# Rattus norvegicus Plec Plectin

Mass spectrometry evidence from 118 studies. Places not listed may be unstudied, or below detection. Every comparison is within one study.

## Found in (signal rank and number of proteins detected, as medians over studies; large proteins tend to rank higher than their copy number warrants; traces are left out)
- lateral septum: #3 of 3800 (1 study)
- ependymal cells: #3 of 1100 (1 study)
- cardiomyocyte-neuron co-culture: #5 of 2500 (1 study)
- neurointermediate lobe of pituitary: #14 of 7400 (2 studies, 10 to 18)
- biotube graft: #7 of 1600 (1 study)
- Sertoli cells: #23 of 4400 (1 study)
- C6 cells: #16 of 1100 (2 studies, 11 to 21)
- astrocytes: #24 of 2200 (2 studies, 23 to 25)
- RCS cells: #31 of 3400 (1 study)
- medial prefrontal cortex: #38 of 4500 (1 study)
- R28 cells: #72 of 4200 (1 study)
- tendon: #18 of 220 (1 study)
- skin: #38 of 780 (1 study)
- plantaris muscle: #49 of 1100 (1 study)
- medial amygdala: #100 of 4500 (1 study)
- colon: #71 of 1800 (1 study)
- trigeminal ganglion: #120 of 4800 (1 study)
- prostate: #110 of 3900 (1 study)
- bone marrow mesenchymal stromal cells: #160 of 7300 (1 study)
- cochlea: #87 of 2000 (1 study)
- neocortex: #110 of 3300 (1 study)
- hippocampus: #130 of 4200 (8 studies, middle half 56 to 310)
- skeletal muscle: #120 of 2600 (2 studies, 76 to 160)
- NR8383 macrophages: #90 of 1300 (1 study)
- heart ventricle: #120 of 2100 (1 study)
- gastrocnemius muscle: #56 of 400 (1 study)
- heart left ventricle: #170 of 3300 (4 studies, 3 to 600)
- INS-1 832/13 cells: #170 of 3200 (1 study)
- spermatids: #200 of 4200 (1 study)
- right atrium: #260 of 5700 (1 study)
- left atrium: #260 of 5600 (1 study)
- primitive heart tube: #290 of 7100 (1 study)
- right ventricle: #210 of 3200 (2 studies, 95 to 320)
- spermatocytes: #250 of 4300 (1 study)
- NR8383 cells: #240 of 3700 (2 studies, 75 to 400)
- heart primordium: #340 of 7200 (1 study)
- muscle: #160 of 1400 (1 study)
- lung: #320 of 5100 (3 studies, 140 to 550)
- left ventricle: #330 of 5400 (1 study)
- INS-1 cells: #330 of 5000 (1 study)
- heart: #230 of 2100 (13 studies, middle half 170 to 390)
- cardiomyocytes: #320 of 3500 (4 studies, 5 to 430)
- periodontal ligament: #75 of 190 (1 study)
- visual cortex: #240 of 1900 (1 study)
- cerebellar white matter: #390 of 4900 (1 study)
- tibialis anterior muscle: #140 of 640 (1 study)
- spinal dorsal horn: #260 of 1700 (1 study)
- INS-1E cells: #520 of 6300 (2 studies, 230 to 810)
- cortical neurons: #460 of 4700 (1 study)
- spinal cord: #510 of 5500 (4 studies, 160 to 1600)
- PC12 cells: #410 of 3600 (3 studies, 390 to 1100)
- cerebellum molecular layer: #510 of 5100 (1 study)
- submandibular gland: #500 of 4700 (1 study)
- atrial cardiomyocytes: #510 of 4400 (1 study)
- nucleus accumbens: #630 of 5900 (2 studies, 55 to 1200)
- cardiac fibroblasts: #470 of 2800 (1 study)
- frontal cortex: #690 of 5800 (2 studies, 10 to 1400)
- glomerulus: #760 of 6200 (1 study)
- cultured neuronal cells: #810 of 6300 (1 study)
- brain: #560 of 2800 (7 studies, 110 to 1100)
- spleen: #550 of 2600 (1 study)
- liver: #630 of 3000 (14 studies, middle half 250 to 930)
- thymus: #720 of 3800 (1 study)
- liver microtissues: #460 of 880 (1 study)
- testis: #910 of 3000 (4 studies, 640 to 1000)
- kidney: #1200 of 4000 (6 studies, 780 to 1300)
- kidney tubules: #1500 of 5900 (1 study)

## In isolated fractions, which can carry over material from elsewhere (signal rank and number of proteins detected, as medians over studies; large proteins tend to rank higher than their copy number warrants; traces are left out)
- L6 myoblasts, membranes: #10 of 6200 (1 study)
- frontal cortex, synaptosomes: #11 of 6700 (1 study)
- cardiomyocytes, membranes and myofilaments: #16 of 1500 (1 study)
- right ventricle, mitochondria: #24 of 2500 (1 study)
- prefrontal cortex, synaptosomes: #27 of 1800 (1 study)
- forebrain, postsynaptic density lattice: #19 of 360 (1 study)
- cultured neurons, membranes: #62 of 2300 (1 study)
- hippocampus, synaptoneurosomes: #90 of 3800 (1 study)
- C6 cells, culture medium: #45 of 630 (1 study)
- PC12 cells, culture medium: #90 of 1600 (2 studies, 82 to 99)
- spermatids, manchette: #160 of 1700 (1 study)
- heart, mitochondria: #170 of 790 (1 study)
- striatum, membranes: #390 of 2400 (1 study)
- outer renal cortex, depleted of abundant proteins: #390 of 1500 (1 study)
- cultured neuronal cells, culture medium: #550 of 2900 (1 study)
- INS-1E cells, nucleus: #1200 of 9300 (1 study)
- NCI-H358 cells in decellularized lung scaffold, extracellular matrix extract (Homo sapiens with Rattus norvegicus): #800 of 3000 (1 study)

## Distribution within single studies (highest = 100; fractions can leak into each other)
- skeletal muscle 100, heart 37, lung 28, brain 21, down to kidney 5
- skeletal muscle 100, lung 38, testis 10, kidney 10
- fractions of INS-1E cells: whole 100, nucleus 90, cytoplasm 11, membranes 4

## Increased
- MCAO with 1 day reperfusion vs sham, in right cerebral cortex of adult rats: 3.7x (n=4)
- MCAO with 14 days reperfusion vs sham, in right cerebral cortex of adult rats: 3x (n=4)
- 3 h after oleic acid vs before treatment, in lung tissue of rats: 1.5x (n=3)
- Tbx18 transduction vs GFP transduction, in neonatal rat ventricular myocytes in culture: 1.5x (n=5)
- cryoapplication spinal cord injury site vs intact (15 h), in spinal cord of adult Sprague-Dawley rats: 1.8x (n=2)

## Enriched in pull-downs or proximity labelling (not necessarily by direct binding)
- biotinylated (+H2O2) vs non-activated (-H2O2) Cavβ2b-APEX2 pull-down, in streptavidin pull-downs from adult rat cardiomyocytes expressing Cavβ2b-V5-APEX2, treated with biotin-phenol: quantified only in with H2O2 (n=3)
- PDE3A1-mCherry pull-down vs mCherry alone, in RFP-Trap pull-downs from neonatal rat ventricular myocytes: 3.8x (n=3)
- PDE3A2-mCherry pull-down vs mCherry alone, in RFP-Trap pull-downs from neonatal rat ventricular myocytes: 4.1x (n=3)

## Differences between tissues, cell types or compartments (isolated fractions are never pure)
- brain vs liver, in Rattus norvegicus: 1.8x higher (n=3)
- cytoplasm vs total lysate, in Rattus norvegicus INS-1E cells: 12x lower (n=3)
- membrane fraction vs total lysate, in Rattus norvegicus INS-1E cells: 32x lower (n=3)
- kidney vs lung, in Rattus norvegicus: 4.9x lower (n=8, technical repeats)
- tubules vs glomeruli, after ex vivo perifusion, in Rattus norvegicus: 2.8x lower (n=3)
- liver vs brain, in Rattus norvegicus: 3x lower (n=8, technical repeats)
- lung vs kidney, in Rattus norvegicus: 3.5x higher (n=4)
- skeletal muscle vs liver, both fresh frozen, in Rattus norvegicus: 20x higher (n=4)
- skeletal muscle vs heart, in Rattus norvegicus: 3.2x higher (n=8, technical repeats)
- leg muscle vs kidney, in Rattus norvegicus: 11x higher (n=4)

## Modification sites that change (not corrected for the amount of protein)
- S1557 phosphorylation (P30427): hyperosmotic stress vs untreated, in differentiated rat L6 myotubes: 5.9x higher (n=3)
- S1720 phosphorylation (P30427): aripiprazole vs untreated, in differentiated rat L6 myotubes: quantified only in aripiprazole (n=4)
- S4388 phosphorylation (P30427): hyperosmotic stress vs untreated, in differentiated rat L6 myotubes: 3.6x higher (n=3)
- S4389 phosphorylation (P30427): DNP vs untreated, in differentiated rat L6 myotubes: 2.3x higher (n=4)
- S4389 phosphorylation (P30427): hyperosmotic stress vs untreated, in differentiated rat L6 myotubes: 1.8x higher (n=3)
- S4392 phosphorylation (P30427): DNP vs untreated, in differentiated rat L6 myotubes: 2.4x higher (n=4)
- S4392 phosphorylation (P30427): hyperosmotic stress vs untreated, in differentiated rat L6 myotubes: 2.2x higher (n=3)
- S4393 phosphorylation (P30427): berberine vs untreated, in differentiated rat L6 myotubes: 9.7x higher (n=4)
- S4395 phosphorylation (P30427): DNP vs untreated, in differentiated rat L6 myotubes: 2.1x higher (n=4)
- S4395 phosphorylation (P30427): hyperosmotic stress vs untreated, in differentiated rat L6 myotubes: 8.6x higher (n=3)
- S4621 phosphorylation (P30427): hyperosmotic stress vs untreated, in differentiated rat L6 myotubes: 1.8x higher (n=3)
- S4633 and/or S4637 phosphorylation (P30427): hyperosmotic stress vs untreated, in differentiated rat L6 myotubes: 2.3x lower (n=3)
- T4033 phosphorylation (P30427): DNP vs untreated, in differentiated rat L6 myotubes: 3.5x lower (n=4)
- T4033 phosphorylation (P30427): aripiprazole vs untreated, in differentiated rat L6 myotubes: 2.2x lower (n=4)